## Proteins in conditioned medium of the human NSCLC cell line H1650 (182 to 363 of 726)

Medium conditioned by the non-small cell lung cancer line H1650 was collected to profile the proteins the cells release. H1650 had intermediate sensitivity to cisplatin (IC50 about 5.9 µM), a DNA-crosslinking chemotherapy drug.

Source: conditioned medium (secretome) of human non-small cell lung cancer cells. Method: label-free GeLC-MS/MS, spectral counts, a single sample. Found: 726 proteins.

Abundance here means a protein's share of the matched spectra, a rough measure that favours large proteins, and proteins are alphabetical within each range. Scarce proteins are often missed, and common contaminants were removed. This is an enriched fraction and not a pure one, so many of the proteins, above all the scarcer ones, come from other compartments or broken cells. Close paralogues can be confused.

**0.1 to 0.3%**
• AARS1 Alanine--tRNA ligase, cytoplasmic: annotated in: cytoplasm and nucleus
• ACTR2 Actin-related protein 2: annotated in: cytoplasm and cytoskeleton
• ALDH1A1 Aldehyde dehydrogenase 1A1: annotated in: cytoplasm and cytosol
• ARCN1 Coatomer subunit delta: annotated in: cytoplasm and Golgi
• ARHGDIA Rho GDP-dissociation inhibitor 1: annotated in: cytoplasm
• ARPC1B Actin-related protein 2/3 complex subunit 1B: annotated in: cytoplasm and cytoskeleton
• ATIC Bifunctional purine biosynthesis protein ATIC: annotated in: cytoplasm and cytosol
• B2M Beta-2-microglobulin: annotated in: secreted and cell surface
• BASP1 Brain acid soluble protein 1: annotated in: cell membrane and cell projection
• CACYBP Calcyclin-binding protein: annotated in: nucleus and cytoplasm
• CAST Calpastatin
• CBX3 Chromobox protein homolog 3: annotated in: nucleus
• CCT4 T-complex protein 1 subunit delta: annotated in: cytoplasm and melanosome
• CNBP CCHC-type zinc finger nucleic acid binding protein: annotated in: nucleus and cytoplasm
• CNDP2 Cytosolic non-specific dipeptidase: annotated in: cytoplasm
• COL6A1 Collagen alpha-1(VI) chain: annotated in: secreted and extracellular space
• COTL1 Coactosin-like protein: annotated in: cytoplasm and cytoskeleton
• CTSA Lysosomal protective protein: annotated in: lysosome
• CTSZ Cathepsin Z: annotated in: lysosome
• CTTN Src substrate cortactin: annotated in: cytoplasm and cytoskeleton
• DAG1 Dystroglycan 1: annotated in: secreted and extracellular space
• DLD Dihydrolipoyl dehydrogenase, mitochondrial: annotated in: mitochondrion and nucleus
• EIF3B Eukaryotic translation initiation factor 3 subunit B: annotated in: cytoplasm and stress granule
• EIF4H Eukaryotic translation initiation factor 4H: annotated in: cytoplasm and perinuclear region
• EIF5A Eukaryotic translation initiation factor 5A-1: annotated in: cytoplasm and nucleus
• EPRS1 Bifunctional glutamate/proline--tRNA ligase: annotated in: cytoplasm and cytosol
• ERO1A ERO1-like protein alpha: annotated in: endoplasmic reticulum and Golgi
• FH Fumarate hydratase, mitochondrial: annotated in: mitochondrion and cytoplasm
• GGH Gamma-glutamyl hydrolase: annotated in: secreted and extracellular space
• GLUD1 Glutamate dehydrogenase 1, mitochondrial: annotated in: mitochondrion and endoplasmic reticulum
• GOLM1 Golgi membrane protein 1: annotated in: Golgi
• GOT1 Aspartate aminotransferase, cytoplasmic: annotated in: cytoplasm
• GSR Glutathione reductase, mitochondrial: annotated in: mitochondrion and cytoplasm
• GSTO1 Glutathione S-transferase omega-1: annotated in: cytoplasm and cytosol
• HARS1 Histidine--tRNA ligase, cytoplasmic: annotated in: cytoplasm
• HDGF Hepatoma-derived growth factor: annotated in: nucleus and cytoplasm
• HEXB Beta-hexosaminidase subunit beta: annotated in: lysosome and cytoplasmic vesicle
• IGFBP4 Insulin-like growth factor-binding protein 4: annotated in: secreted
• IQGAP1 Ras GTPase-activating-like protein IQGAP1: annotated in: cell membrane and nucleus
• KRT19 Keratin, type I cytoskeletal 19
• LAMB3 Laminin subunit beta-3: annotated in: secreted and extracellular space
• LAP3 Cytosol aminopeptidase: annotated in: cytoplasm
• LIMA1 LIM domain and actin-binding protein 1: annotated in: cytoplasm and cell junction
• LOXL2 Lysyl oxidase homolog 2: annotated in: secreted and extracellular space
• MAN2A1 Alpha-mannosidase 2: annotated in: Golgi
• MAT2A S-adenosylmethionine synthase isoform type-2
• MMP3 Stromelysin-1: annotated in: secreted and extracellular space
• NUDT5 ADP-sugar pyrophosphatase: annotated in: nucleus
• PAFAH1B1 Platelet-activating factor acetylhydrolase IB subunit beta: annotated in: cytoplasm and cytoskeleton
• PDIA6 Protein disulfide-isomerase A6: annotated in: endoplasmic reticulum and cell membrane
• PEBP1 Phosphatidylethanolamine-binding protein 1: annotated in: cytoplasm
• PEPD Xaa-Pro dipeptidase
• PNP Purine nucleoside phosphorylase: annotated in: cytoplasm
• PPP1CA Serine/threonine-protein phosphatase PP1-alpha catalytic subunit: annotated in: cytoplasm and nucleus
• PRNP Major prion protein: annotated in: cell membrane and Golgi
• PSMA5 Proteasome subunit alpha type-5: annotated in: cytoplasm and nucleus
• PSMB5 Proteasome subunit beta type-5: annotated in: cytoplasm and nucleus
• PSMD2 26S proteasome non-ATPase regulatory subunit 2
• PTGDS Prostaglandin-H2 D-isomerase: annotated in: rough endoplasmic reticulum and nucleus
• PTMA Prothymosin alpha: annotated in: nucleus
• PTX3 Pentraxin-related protein PTX3: annotated in: secreted
• RACK1 Small ribosomal subunit protein RACK1: annotated in: cell membrane and cytoplasm
• RAD23B UV excision repair protein RAD23 homolog B: annotated in: nucleus and cytoplasm
• RPL5 Large ribosomal subunit protein uL18: annotated in: cytoplasm and nucleus
• RPS12 Small ribosomal subunit protein eS12: annotated in: cytoplasm and nucleus
• RUVBL1 RuvB-like 1: annotated in: nucleus and nucleoplasm
• SCRN1 Secernin-1: annotated in: cytoplasm
• SEPTIN2 Septin-2: annotated in: cytoplasm and cytoskeleton
• SERPINE1 Plasminogen activator inhibitor 1: annotated in: secreted
• SET Protein SET: annotated in: cytoplasm and cytosol
• SMS Spermine synthase
• SPOCK1 Testican-1: annotated in: secreted and extracellular space
• STC2 Stanniocalcin-2: annotated in: secreted
• STMN1 Stathmin: annotated in: cytoplasm and cytoskeleton
• SVEP1 Sushi, von Willebrand factor type A, EGF and pentraxin domain-containing protein 1: annotated in: secreted and nucleus
• TBCA Tubulin-specific chaperone A: annotated in: cytoplasm and cytoskeleton
• TFRC Transferrin receptor protein 1: annotated in: cell membrane and melanosome
• TIMP1 Metalloproteinase inhibitor 1: annotated in: secreted
• TIMP2 Metalloproteinase inhibitor 2: annotated in: secreted
• TPM4 Tropomyosin alpha-4 chain: annotated in: cytoplasm and cytoskeleton
• TXN Thioredoxin: annotated in: nucleus and cytoplasm
• UBA1 Ubiquitin-like modifier-activating enzyme 1: annotated in: cytoplasm and mitochondrion
• UGP2 UTP--glucose-1-phosphate uridylyltransferase: annotated in: cytoplasm
• VPS26A Vacuolar protein sorting-associated protein 26A: annotated in: cytoplasm and endosome membrane
• WARS1 Tryptophan--tRNA ligase, cytoplasmic: annotated in: cytoplasm
• XRCC5 X-ray repair cross-complementing protein 5: annotated in: nucleus and nucleolus
• XRCC6 X-ray repair cross-complementing protein 6: annotated in: nucleus and chromosome
• YWHAQ 14-3-3 protein theta: annotated in: cytoplasm

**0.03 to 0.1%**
• ANP32A Acidic leucine-rich nuclear phosphoprotein 32 family member A: annotated in: nucleus and cytoplasm
• ANP32B Acidic leucine-rich nuclear phosphoprotein 32 family member B: annotated in: nucleus and cytoplasm
• ANXA1 Annexin A1: annotated in: nucleus and cytoplasm
• ARPC3 Actin-related protein 2/3 complex subunit 3: annotated in: cytoplasm and cytoskeleton
• BLMH Bleomycin hydrolase: annotated in: cytoplasm and cytoplasmic granule
• CAND1 Cullin-associated NEDD8-dissociated protein 1: annotated in: cytoplasm and nucleus
• CAPG Macrophage-capping protein: annotated in: nucleus and cytoplasm
• CAPZB F-actin-capping protein subunit beta: annotated in: cytoplasm and cytoskeleton
• CKB Creatine kinase B-type: annotated in: cytoplasm and cytosol
• CRABP2 Cellular retinoic acid-binding protein 2: annotated in: cytoplasm and endoplasmic reticulum
• CSE1L Exportin-2: annotated in: cytoplasm and nucleus
• CTSB Cathepsin B: annotated in: lysosome and melanosome
• CTSD Cathepsin D: annotated in: lysosome and melanosome
• CTSV Cathepsin L2: annotated in: lysosome
• DARS1 Aspartate--tRNA ligase, cytoplasmic: annotated in: cytoplasm and cytosol
• DDT D-dopachrome decarboxylase: annotated in: cytoplasm
• DPP3 Dipeptidyl peptidase 3: annotated in: cytoplasm and cytosol
• DSG2 Desmoglein-2: annotated in: cell membrane and cell junction
• ECH1 Delta(3,5)-Delta(2,4)-dienoyl-CoA isomerase, mitochondrial: annotated in: mitochondrion and peroxisome
• EEA1 Early endosome antigen 1: annotated in: cytoplasm and early endosome membrane
• EFHD2 EF-hand domain-containing protein D2: annotated in: membrane raft
• ERH Enhancer of rudimentary homolog: annotated in: nucleus
• ERP29 Endoplasmic reticulum resident protein 29: annotated in: endoplasmic reticulum and melanosome
• ERP44 Endoplasmic reticulum resident protein 44: annotated in: endoplasmic reticulum
• FDPS Farnesyl pyrophosphate synthase: annotated in: cytoplasm
• FKBP1A Peptidyl-prolyl cis-trans isomerase FKBP1A: annotated in: cytoplasm and cytosol
• FLNC Filamin-C: annotated in: cytoplasm and membrane
• GARS1 Glycine--tRNA ligase: annotated in: cytoplasm and cell projection
• GDA Guanine deaminase
• GDI1 Rab GDP dissociation inhibitor alpha: annotated in: cytoplasm and Golgi
• GLO1 Lactoylglutathione lyase
• GNS N-acetylglucosamine-6-sulfatase: annotated in: lysosome
• GRB2 Growth factor receptor-bound protein 2: annotated in: nucleus and cytoplasm
• HMGB1 High mobility group protein B1: annotated in: nucleus and chromosome
• HNRNPAB Heterogeneous nuclear ribonucleoprotein A/B: annotated in: nucleus and cytoplasm
• HNRNPC Heterogeneous nuclear ribonucleoproteins C1/C2: annotated in: nucleus
• HNRNPD Heterogeneous nuclear ribonucleoprotein D0: annotated in: nucleus and cytoplasm
• HPRT1 Hypoxanthine-guanine phosphoribosyltransferase: annotated in: cytoplasm
• HSPE1 10 kDa heat shock protein, mitochondrial: annotated in: mitochondrion
• IDE Insulin-degrading enzyme: annotated in: cytoplasm and cytosol
• IGF2R Cation-independent mannose-6-phosphate receptor: annotated in: Golgi and endosome membrane
• IGFBP3 Insulin-like growth factor-binding protein 3: annotated in: secreted and nucleus
• JPT2 Jupiter microtubule associated homolog 2: annotated in: cytoplasm and nucleus
• KLK6 Kallikrein-6: annotated in: secreted and nucleus
• LGALS1 Galectin-1: annotated in: secreted and extracellular space
• LGALS3 Galectin-3: annotated in: cytoplasm and nucleus
• MAGOHB Protein mago nashi homolog 2: annotated in: nucleus
• MANF Mesencephalic astrocyte-derived neurotrophic factor: annotated in: secreted and endoplasmic reticulum
• MET Hepatocyte growth factor receptor: annotated in: membrane and secreted
• MIF Macrophage migration inhibitory factor: annotated in: secreted and cytoplasm
• MMP2 72 kDa type IV collagenase: annotated in: secreted and extracellular space
• MSLN Mesothelin: annotated in: cell membrane and Golgi
• MYDGF Myeloid-derived growth factor: annotated in: secreted and endoplasmic reticulum
• MYL6 Myosin light polypeptide 6
• NAMPT Nicotinamide phosphoribosyltransferase: annotated in: nucleus and cytoplasm
• NPC2 NPC intracellular cholesterol transporter 2: annotated in: secreted and endoplasmic reticulum
• NRDC Nardilysin: annotated in: mitochondrion and cell projection
• NSFL1C NSFL1 cofactor p47: annotated in: nucleus and Golgi
• OTUB1 Ubiquitin thioesterase OTUB1: annotated in: cytoplasm
• PCNA Proliferating cell nuclear antigen: annotated in: nucleus
• PDCD5 Programmed cell death protein 5
• PDLIM1 PDZ and LIM domain protein 1: annotated in: cytoplasm and cytoskeleton
• PGD 6-phosphogluconate dehydrogenase, decarboxylating: annotated in: cytoplasm
• PGLS 6-phosphogluconolactonase: annotated in: cytoplasm
• PLTP Phospholipid transfer protein: annotated in: secreted and nucleus
• PPL Periplakin: annotated in: cell junction and desmosome
• PRDX2 Peroxiredoxin-2: annotated in: cytoplasm
• PRDX4 Peroxiredoxin-4: annotated in: cytoplasm and endoplasmic reticulum
• PSMA2 Proteasome subunit alpha type-2: annotated in: cytoplasm and nucleus
• PSMA4 Proteasome subunit alpha type-4: annotated in: cytoplasm and nucleus
• PSMB1 Proteasome subunit beta type-1: annotated in: cytoplasm and nucleus
• PSMB3 Proteasome subunit beta type-3: annotated in: cytoplasm and nucleus
• PSMB7 Proteasome subunit beta type-7: annotated in: cytoplasm and nucleus
• PSMB8 Proteasome subunit beta type-8: annotated in: cytoplasm and nucleus
• RAB11B Ras-related protein Rab-11B: annotated in: recycling endosome membrane and cytoplasmic vesicle
• RAN GTP-binding nuclear protein Ran: annotated in: nucleus and cytoplasm
• RBM8A RNA-binding protein 8A: annotated in: nucleus and cytoplasm
• RPLP0 Large ribosomal subunit protein uL10: annotated in: nucleus and cytoplasm
• RPS3 Small ribosomal subunit protein uS3: annotated in: cytoplasm and nucleus
• RUVBL2 RuvB-like 2: annotated in: nucleus and nucleoplasm
• S100A6 Protein S100-A6: annotated in: nucleus and cytoplasm
• SEPTIN11 Septin-11: annotated in: cytoplasm and cytoskeleton
• SEPTIN7 Septin-7: annotated in: cytoplasm and chromosome
• SERBP1 SERPINE1 mRNA-binding protein 1: annotated in: cytoplasm and nucleus
• SERPINB6 Serpin B6: annotated in: cytoplasm
• SLPI Antileukoproteinase: annotated in: secreted
• SOD1 Superoxide dismutase [Cu-Zn]: annotated in: cytoplasm and nucleus
• TALDO1 Transaldolase: annotated in: nucleus and cytoplasm
• TLN1 Talin-1: annotated in: cell projection and ruffle membrane
• TP53I3 Quinone oxidoreductase PIG3
• TPT1 Translationally-controlled tumor protein: annotated in: cytoplasm
• TSN Translin: annotated in: cytoplasm and nucleus
• UGGT1 UDP-glucose:glycoprotein glucosyltransferase 1: annotated in: endoplasmic reticulum
• YWHAH 14-3-3 protein eta